**Ascorbic acid 2-sulfate**

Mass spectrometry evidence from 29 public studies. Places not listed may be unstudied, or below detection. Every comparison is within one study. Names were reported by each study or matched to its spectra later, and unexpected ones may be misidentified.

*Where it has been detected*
blood plasma (Homo sapiens) — 9 studies
blood serum (Mus musculus) — 6 studies
blood serum (Homo sapiens) — 3 studies
blood plasma (Mus musculus) — 2 studies
urine (Homo sapiens) — 1 study
cecum (Mus musculus with Escherichia coli) — 1 study
embryonic liver (Mus musculus) — 1 study
embryonic cerebrospinal fluid (Mus musculus) — 1 study
cecal contents (Mus musculus) — 1 study
kidney (Mus musculus) — 1 study
feces (Mus musculus) — 1 study
colon (Mus musculus) — 1 study
right ventricle (Rattus norvegicus) — 1 study
blood serum (Rattus norvegicus) — 1 study
blood plasma (Rattus norvegicus) — 1 study
blood plasma (Sorex araneus) — 1 study
feces (microbial community with Homo sapiens) — 1 study

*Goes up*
amoxicillin vs vehicle, in luminal contents of the cecum of C57BL/6 mice: 28× (n=6)
intestinal epithelium-specific TIGAR knockout vs wild type, both with DSS, in colon tissue of TIGAR-floxed mice: 1.8× (n=3)
amoxicillin vs vehicle, in luminal contents of the colon of C57BL/6 mice: 24× (n=5)
amoxicillin vs vehicle, in luminal contents of the distal small intestine of C57BL/6 mice: 2.6× (n=6)
high-cellulose purified diet with 1.9% inulin vs low-fiber purified diet, both with anti-PD-1, in feces of female C57BL/6J mice bearing subcutaneous tumors: 4.1× (n=6)
amoxicillin vs vehicle, in luminal contents of the mid small intestine of C57BL/6 mice: 2.8× (n=6)